== Trypanosoma cruzi Tc00.1047053511281.40, Diphosphomevalonate decarboxylase [Q4D9Z9] ==

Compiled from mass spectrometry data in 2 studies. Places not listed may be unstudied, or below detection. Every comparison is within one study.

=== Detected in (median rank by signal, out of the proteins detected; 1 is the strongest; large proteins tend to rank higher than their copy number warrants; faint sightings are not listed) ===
- epimastigotes  rank 330 of 7500 (1 study)
- amastigotes  rank 460 of 4700 (1 study)
- trypomastigotes  rank 550 of 3400 (1 study)
- cultured cells  rank 620 of 1900 (1 study)
- cultured cells  rank 810 of 1900 (1 study)